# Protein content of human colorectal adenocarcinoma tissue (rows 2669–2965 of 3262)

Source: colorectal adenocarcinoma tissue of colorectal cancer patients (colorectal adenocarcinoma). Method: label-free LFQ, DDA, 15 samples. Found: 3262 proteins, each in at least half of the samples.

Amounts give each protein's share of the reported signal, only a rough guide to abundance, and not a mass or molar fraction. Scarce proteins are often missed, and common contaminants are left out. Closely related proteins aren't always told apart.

Symbol,Protein name,Amount (ppm),Detected in
CSTF3,Cleavage stimulation factor subunit 3,13,12/15
CYP51A1,Lanosterol 14-alpha demethylase,13,10/15
CGN,Cingulin,13,12/15
IGFBP7,Insulin-like growth factor-binding protein 7,13,14/15
ALG5,Dolichyl-phosphate beta-glucosyltransferase,13,12/15
HAAO,"3-hydroxyanthranilate 3,4-dioxygenase",12,9/15
EHHADH,Peroxisomal bifunctional enzyme,12,9/15
GOLGA3,Golgin subfamily A member 3,12,13/15
GRWD1,Glutamate-rich WD repeat-containing protein 1,12,14/15
LSM6,U6 snRNA-associated Sm-like protein LSm6,12,13/15
SUMO1/SUMO1P1,Small ubiquitin-related modifier 1,12,14/15
NAA10,N-alpha-acetyltransferase 10,12,14/15
UBXN6,UBX domain-containing protein 6,12,14/15
NUP54,Nucleoporin p54,12,12/15
RAB8B,Ras-related protein Rab-8B,12,11/15
GNG2,Guanine nucleotide-binding protein G(I)/G(S)/G(O) subunit gamma-2,12,13/15
MRPS5,Small ribosomal subunit protein uS5m,12,11/15
WDR82,WD repeat-containing protein 82,12,11/15
IRF6,Interferon regulatory factor 6,12,12/15
NUP153,Nuclear pore complex protein Nup153,12,12/15
VPS51,Vacuolar protein sorting-associated protein 51 homolog,12,13/15
LTBP4,Latent-transforming growth factor beta-binding protein 4,12,10/15
GTPBP1,GTP-binding protein 1,12,10/15
COQ8A,"Atypical kinase COQ8A, mitochondrial",12,9/15
PNKP,Bifunctional polynucleotide phosphatase/kinase,12,14/15
OPTN,Optineurin,12,13/15
TMCO1,Calcium load-activated calcium channel,12,13/15
NIP7,60S ribosome subunit biogenesis protein NIP7 homolog,12,12/15
MRPL38,Large ribosomal subunit protein mL38,12,14/15
NUP85,Nuclear pore complex protein Nup85,12,11/15
TSG101,Tumor susceptibility gene 101 protein,12,12/15
MTHFD2,"Bifunctional methylenetetrahydrofolate dehydrogenase/cyclohydrolase, mitochondrial",12,12/15
VPS18,Vacuolar protein sorting-associated protein 18 homolog,12,13/15
RELA,Transcription factor p65,12,14/15
FKBP15,FK506-binding protein 15,12,14/15
USH1C,Harmonin,12,8/15
MFSD10,Major facilitator superfamily domain-containing protein 10,12,12/15
ATP6V0A1,V-type proton ATPase 116 kDa subunit a 1,12,12/15
GRK2,Beta-adrenergic receptor kinase 1,12,12/15
RALB,Ras-related protein Ral-B,12,12/15
PPID,Peptidyl-prolyl cis-trans isomerase D,12,13/15
PLRG1,Pleiotropic regulator 1,12,12/15
BCS1L,Mitochondrial chaperone BCS1,12,9/15
CERT1,Ceramide transfer protein,12,9/15
EDF1,Endothelial differentiation-related factor 1,12,12/15
NCOA5,Nuclear receptor coactivator 5,12,9/15
PIP4K2A,Phosphatidylinositol 5-phosphate 4-kinase type-2 alpha,12,14/15
ALOX5,Polyunsaturated fatty acid 5-lipoxygenase,12,10/15
ABCC3,ATP-binding cassette sub-family C member 3,12,10/15
PMVK,Phosphomevalonate kinase,12,13/15
NUP107,Nuclear pore complex protein Nup107,12,14/15
ALDH1L2,Mitochondrial 10-formyltetrahydrofolate dehydrogenase,12,11/15
ABLIM1,Actin-binding LIM protein 1,12,13/15
WASL,Actin nucleation-promoting factor WASL,12,9/15
CPSF1,Cleavage and polyadenylation specificity factor subunit 1,12,11/15
COPS5,COP9 signalosome complex subunit 5,12,14/15
COG6,Conserved oligomeric Golgi complex subunit 6,12,9/15
ASNS,Asparagine synthetase [glutamine-hydrolyzing],12,11/15
DHRS1,Dehydrogenase/reductase SDR family member 1,12,12/15
USP4,Ubiquitin carboxyl-terminal hydrolase 4,12,11/15
STRBP,Spermatid perinuclear RNA-binding protein,12,11/15
MSH6,DNA mismatch repair protein Msh6,12,12/15
IL16,Pro-interleukin-16,12,14/15
PRKCD,Protein kinase C delta type,12,13/15
THEM6,Protein THEM6,12,9/15
NAPG,Gamma-soluble NSF attachment protein,12,14/15
SCYL2,SCY1-like protein 2,12,12/15
STAG2,Cohesin subunit SA-2,12,9/15
ELMO1,Engulfment and cell motility protein 1,12,12/15
TSPAN8,Tetraspanin-8,11,11/15
GATC,"Glutamyl-tRNA(Gln) amidotransferase subunit C, mitochondrial",11,8/15
CPSF3,Cleavage and polyadenylation specificity factor subunit 3,11,11/15
ECM1,Extracellular matrix protein 1,11,8/15
PDPR,"Pyruvate dehydrogenase phosphatase regulatory subunit, mitochondrial",11,10/15
PXDN,Peroxidasin homolog,11,13/15
CASP10,Caspase-10,11,9/15
ND5,NADH-ubiquinone oxidoreductase chain 5,11,9/15
RUFY1,RUN and FYVE domain-containing protein 1,11,11/15
TOLLIP,Toll-interacting protein,11,12/15
EIF2B2,Translation initiation factor eIF2B subunit beta,11,14/15
NDUFAF2,NADH dehydrogenase [ubiquinone] 1 alpha subcomplex assembly factor 2,11,11/15
ARFGEF1,Brefeldin A-inhibited guanine nucleotide-exchange protein 1,11,11/15
SNCA,Alpha-synuclein,11,13/15
WDR43,WD repeat-containing protein 43,11,11/15
GTF2F1,General transcription factor IIF subunit 1,11,9/15
TRNT1,"CCA tRNA nucleotidyltransferase 1, mitochondrial",11,11/15
CYGB,Cytoglobin,11,10/15
PLGRKT,Plasminogen receptor (KT),11,11/15
VAMP8,Vesicle-associated membrane protein 8,11,14/15
PTP4A2,Protein tyrosine phosphatase type IVA 2,11,10/15
SCAF4,SR-related and CTD-associated factor 4,11,11/15
MRPS35,Small ribosomal subunit protein mS35,11,9/15
CIAO1,Probable cytosolic iron-sulfur protein assembly protein CIAO1,11,13/15
TRPM4,Transient receptor potential cation channel subfamily M member 4,11,9/15
CBFB,Core-binding factor subunit beta,11,13/15
SDHD,"Succinate dehydrogenase [ubiquinone] cytochrome b small subunit, mitochondrial",11,10/15
DENR,Density-regulated protein,11,14/15
TSPAN14,Tetraspanin-14,11,9/15
ATP2B1,Plasma membrane calcium-transporting ATPase 1,11,11/15
KLKB1,Plasma kallikrein,11,15/15
APOC1,Apolipoprotein C-I,11,12/15
SPCS3,Signal peptidase complex subunit 3,11,11/15
YKT6,Synaptobrevin homolog YKT6,11,14/15
NDUFA2,NADH dehydrogenase [ubiquinone] 1 alpha subcomplex subunit 2,11,13/15
CFD,Complement factor D,11,12/15
PPP1R14A,Protein phosphatase 1 regulatory subunit 14A,11,10/15
MAGT1,Dolichyl-diphosphooligosaccharide--protein glycosyltransferase subunit MAGT1,11,15/15
IPO11,Importin-11,11,13/15
SYNPO,Synaptopodin,11,8/15
BABAM2,BRISC and BRCA1-A complex member 2,11,9/15
SHMT1,"Serine hydroxymethyltransferase, cytosolic",11,13/15
EMC2,ER membrane protein complex subunit 2,11,13/15
FNBP1,Formin-binding protein 1,11,14/15
BDH2,Dehydrogenase/reductase SDR family member 6,11,13/15
COPS7B,COP9 signalosome complex subunit 7b,11,14/15
VPS52,Vacuolar protein sorting-associated protein 52 homolog,11,14/15
EIF1AX/EIF1AY,"Eukaryotic translation initiation factor 1A, X-chromosomal",11,9/15
PAIP1,Polyadenylate-binding protein-interacting protein 1,11,15/15
PLSCR1,Phospholipid scramblase 1,11,12/15
PDK3,"[Pyruvate dehydrogenase (acetyl-transferring)] kinase isozyme 3, mitochondrial",11,15/15
NDUFB7,NADH dehydrogenase [ubiquinone] 1 beta subcomplex subunit 7,11,12/15
ESRP2,Epithelial splicing regulatory protein 2,11,11/15
SLC25A20,Mitochondrial carnitine/acylcarnitine carrier protein,11,9/15
RNF114,E3 ubiquitin-protein ligase RNF114,11,12/15
APOM,Apolipoprotein M,11,11/15
NCF1C/NCF1/NCF1B,Putative neutrophil cytosol factor 1C,11,10/15
A0A0X9T7V9,GCT-A4 light chain variable region,11,8/15
RAB27A,Ras-related protein Rab-27A,11,11/15
CLUH,Clustered mitochondria protein homolog,11,14/15
HECTD4,Probable E3 ubiquitin-protein ligase HECTD4,11,10/15
NOP9,Nucleolar protein 9,11,9/15
UBE2O,(E3-independent) E2 ubiquitin-conjugating enzyme,11,12/15
UQCR10,Cytochrome b-c1 complex subunit 9,11,15/15
RPL28,Large ribosomal subunit protein eL28,11,12/15
STAM,Signal transducing adapter molecule 1,11,8/15
DUSP23,Dual specificity protein phosphatase 23,11,14/15
MICU2,"Calcium uptake protein 2, mitochondrial",11,9/15
NOL6,Nucleolar protein 6,11,11/15
HOPX,Homeodomain-only protein,11,8/15
HMBS,Porphobilinogen deaminase,11,12/15
ASH2L,Set1/Ash2 histone methyltransferase complex subunit ASH2,11,10/15
NIPSNAP3A,Protein NipSnap homolog 3A,11,10/15
ARHGAP45,Rho GTPase-activating protein 45,11,11/15
MRPS30,Large ribosomal subunit protein mL65,11,10/15
AARS2,"Alanine--tRNA ligase, mitochondrial",11,10/15
AP3S1,AP-3 complex subunit sigma-1,10,15/15
FKBP8,Peptidyl-prolyl cis-trans isomerase FKBP8,10,11/15
SART1,U4/U6.U5 tri-snRNP-associated protein 1,10,12/15
PROCR,Endothelial protein C receptor,10,12/15
ENDOD1,Endonuclease domain-containing 1 protein,10,10/15
MRPL24,Large ribosomal subunit protein uL24m,10,9/15
DCTN3,Dynactin subunit 3,10,13/15
CPSF2,Cleavage and polyadenylation specificity factor subunit 2,10,9/15
RAB3GAP2,Rab3 GTPase-activating protein non-catalytic subunit,10,8/15
RETN,Resistin,10,10/15
TP53I3,Quinone oxidoreductase PIG3,10,8/15
SEPHS2,"Selenide, water dikinase 2",10,10/15
APOC2,Apolipoprotein C-II,10,11/15
IGLV3-25,Immunoglobulin lambda variable 3-25,10,11/15
MRPL17,Large ribosomal subunit protein bL17m,10,12/15
PRPS1,Ribose-phosphate pyrophosphokinase 1,10,15/15
WDR5,WD repeat-containing protein 5,10,13/15
RAB23,Ras-related protein Rab-23,10,12/15
THOC5,THO complex subunit 5,10,9/15
A8K4I6,Beta-arrestin-2,10,9/15
PRPF4,U4/U6 small nuclear ribonucleoprotein Prp4,10,12/15
IGBP1,Immunoglobulin-binding protein 1,10,13/15
FIP1L1,Pre-mRNA 3'-end-processing factor FIP1,10,9/15
STK10,Serine/threonine-protein kinase 10,10,14/15
PPP1R18,Phostensin,10,13/15
VPS28,Vacuolar protein sorting-associated protein 28 homolog,10,13/15
LMF2,Lipase maturation factor 2,10,8/15
EIF1B,Eukaryotic translation initiation factor 1b,10,9/15
TCIRG1,V-type proton ATPase 116 kDa subunit a 3,10,10/15
INTS3,Integrator complex subunit 3,10,9/15
GK/GK3,Glycerol kinase,10,12/15
GPS1,COP9 signalosome complex subunit 1,10,14/15
NDUFB8,"NADH dehydrogenase [ubiquinone] 1 beta subcomplex subunit 8, mitochondrial",10,13/15
NUDCD2,NudC domain-containing protein 2,10,13/15
EBNA1BP2,Probable rRNA-processing protein EBP2,10,12/15
SNAPIN,SNARE-associated protein Snapin,9.9,8/15
TPRKB,EKC/KEOPS complex subunit TPRKB,9.9,10/15
EPB41,Protein 4.1,9.9,12/15
MIX23,Protein MIX23,9.9,12/15
NUP37,Nucleoporin Nup37,9.9,12/15
MYO7B,Unconventional myosin-VIIb,9.9,9/15
NDUFA6,NADH dehydrogenase [ubiquinone] 1 alpha subcomplex subunit 6,9.9,12/15
CLIP1,CAP-Gly domain-containing linker protein 1,9.9,13/15
ZC3H14,Zinc finger CCCH domain-containing protein 14,9.9,11/15
KIAA1217,Sickle tail protein homolog,9.8,11/15
L2HGDH,"L-2-hydroxyglutarate dehydrogenase, mitochondrial",9.8,11/15
CACNA2D1,Voltage-dependent calcium channel subunit alpha-2/delta-1,9.8,12/15
RPL31,Large ribosomal subunit protein eL31,9.8,10/15
HDAC6,Protein deacetylase HDAC6,9.7,9/15
DTD1,D-aminoacyl-tRNA deacylase 1,9.7,13/15
MRPL45,Large ribosomal subunit protein mL45,9.7,11/15
ARSA,Arylsulfatase A,9.7,10/15
GABARAP,Gamma-aminobutyric acid receptor-associated protein,9.7,12/15
MRPS31,Small ribosomal subunit protein mS31,9.7,9/15
NDUFAF4,NADH dehydrogenase [ubiquinone] 1 alpha subcomplex assembly factor 4,9.6,8/15
QKI,KH domain-containing RNA-binding protein QKI,9.6,12/15
ADISSP,Adipose-secreted signaling protein,9.6,13/15
WAS,Actin nucleation-promoting factor WAS,9.6,8/15
ELMO2,Engulfment and cell motility protein 2,9.5,11/15
YTHDF3,YTH domain-containing family protein 3,9.4,14/15
DGKA,Diacylglycerol kinase alpha,9.4,10/15
CD5L,CD5 antigen-like,9.4,11/15
UBE3A,Ubiquitin-protein ligase E3A,9.4,11/15
OLFML3,Olfactomedin-like protein 3,9.3,8/15
SPTLC1,Serine palmitoyltransferase 1,9.3,12/15
MSI2,RNA-binding protein Musashi homolog 2,9.3,13/15
SRSF5,Serine/arginine-rich splicing factor 5,9.3,12/15
PARVG,Gamma-parvin,9.3,11/15
STK26,Serine/threonine-protein kinase 26,9.3,10/15
DGLUCY,"D-glutamate cyclase, mitochondrial",9.3,8/15
MRPS9,Small ribosomal subunit protein uS9m,9.3,10/15
TLE3,Transducin-like enhancer protein 3,9.3,9/15
TP53BP1,TP53-binding protein 1,9.3,11/15
NUP35,Nucleoporin NUP35,9.2,12/15
TCOF1,Treacle protein,9.2,13/15
TMEM263,Transmembrane protein 263,9.2,14/15
BAG5,BAG family molecular chaperone regulator 5,9.2,8/15
PPIC,Peptidyl-prolyl cis-trans isomerase C,9.2,10/15
MRPL21,Large ribosomal subunit protein bL21m,9.2,8/15
PCID2,PCI domain-containing protein 2,9.1,11/15
FGL2,Fibroleukin,9.1,12/15
NUP210,Nuclear pore membrane glycoprotein 210,9.1,8/15
STAM2,Signal transducing adapter molecule 2,9,11/15
TIMM9,Mitochondrial import inner membrane translocase subunit Tim9,9,11/15
POLD1,DNA polymerase delta catalytic subunit,9,10/15
FBLL1,RNA 2'-O-methyltransferase FBLL1,9,11/15
SEH1L,Nucleoporin SEH1,9,10/15
GLTP,Glycolipid transfer protein,9,10/15
ENPP4,Bis(5'-adenosyl)-triphosphatase ENPP4,8.9,10/15
PCYT2,Ethanolamine-phosphate cytidylyltransferase,8.9,9/15
RIDA,2-iminobutanoate/2-iminopropanoate deaminase,8.9,8/15
IGFBP2,Insulin-like growth factor-binding protein 2,8.9,10/15
FCGRT,IgG receptor FcRn large subunit p51,8.9,8/15
IPO8,Importin-8,8.9,9/15
CRYBG1,Beta/gamma crystallin domain-containing protein 1,8.8,9/15
TBL3,Transducin beta-like protein 3,8.8,10/15
MGST1,Microsomal glutathione S-transferase 1,8.8,8/15
ARPIN,Arpin,8.8,10/15
CTCF,Transcriptional repressor CTCF,8.8,10/15
BST1,ADP-ribosyl cyclase/cyclic ADP-ribose hydrolase 2,8.8,10/15
APPL2,DCC-interacting protein 13-beta,8.8,10/15
CRAT,Carnitine O-acetyltransferase,8.7,9/15
SPCS1,Signal peptidase complex subunit 1,8.7,10/15
PDLIM2,PDZ and LIM domain protein 2,8.7,14/15
RBM22,Pre-mRNA-splicing factor RBM22,8.7,9/15
MAGED2,Melanoma-associated antigen D2,8.7,13/15
NUP88,Nuclear pore complex protein Nup88,8.6,9/15
EIF2B1,Translation initiation factor eIF2B subunit alpha,8.6,13/15
STING1,Stimulator of interferon genes protein,8.6,10/15
GOLM1,Golgi membrane protein 1,8.6,8/15
TNFAIP2,Tumor necrosis factor alpha-induced protein 2,8.6,10/15
ASPSCR1,Tether containing UBX domain for GLUT4,8.6,9/15
GRIPAP1,GRIP1-associated protein 1,8.6,10/15
MAPK13,Mitogen-activated protein kinase 13,8.6,9/15
VPS36,Vacuolar protein-sorting-associated protein 36,8.5,11/15
HECTD3,E3 ubiquitin-protein ligase HECTD3,8.5,10/15
KDM3B,Lysine-specific demethylase 3B,8.5,8/15
TOMM6,Mitochondrial import receptor subunit TOM6 homolog,8.5,9/15
STRN3,Striatin-3,8.5,12/15
RPL29,Large ribosomal subunit protein eL29,8.5,11/15
PPP2R5E,Serine/threonine-protein phosphatase 2A 56 kDa regulatory subunit epsilon isoform,8.4,13/15
GATD1,Glutamine amidotransferase-like class 1 domain-containing protein 1,8.4,9/15
STXBP1,Syntaxin-binding protein 1,8.4,10/15
PYM1,Partner of Y14 and mago,8.4,13/15
DPP9,Dipeptidyl peptidase 9,8.4,11/15
FILIP1L,Filamin A-interacting protein 1-like,8.3,12/15
NUDCD3,NudC domain-containing protein 3,8.3,11/15
DCTD,Deoxycytidylate deaminase,8.3,13/15
CRELD2,Protein disulfide isomerase CRELD2,8.3,10/15
CALB2,Calretinin,8.3,8/15
TBCE,Tubulin-specific chaperone E,8.3,8/15
RBX1,E3 ubiquitin-protein ligase RBX1,8.3,11/15
CELA3A,Chymotrypsin-like elastase family member 3A,8.3,9/15
B7Z6V5,"cDNA FLJ50240, highly similar to ADAM DEC1",8.3,9/15
OLFML1,Olfactomedin-like protein 1,8.3,9/15
IGFALS,Insulin-like growth factor-binding protein complex acid labile subunit,8.2,9/15
PTGS1,Prostaglandin G/H synthase 1,8.2,11/15
LCP2,Lymphocyte cytosolic protein 2,8.2,13/15
ACP6,Lysophosphatidic acid phosphatase type 6,8.1,8/15
HGH1,Protein HGH1 homolog,8.1,10/15
PPP1R2/PPP1R2B,Protein phosphatase inhibitor 2,8.1,15/15
IFIT5,Interferon-induced protein with tetratricopeptide repeats 5,8.1,10/15
SCO1,"Protein SCO1 homolog, mitochondrial",8.1,8/15
ATL2,Atlastin-2,8.1,11/15
SLC16A1,Monocarboxylate transporter 1,8,12/15
WBP2,WW domain-binding protein 2,8,14/15
FUNDC2,FUN14 domain-containing protein 2,8,12/15
ATP5IF1,"ATPase inhibitor, mitochondrial",8,8/15
DDX23,Probable ATP-dependent RNA helicase DDX23,8,10/15
DNAJC7,DnaJ heat shock protein family (Hsp40) member C7,8,14/15
SMAP1,Stromal membrane-associated protein 1,7.9,11/15
RP2,Protein XRP2,7.9,12/15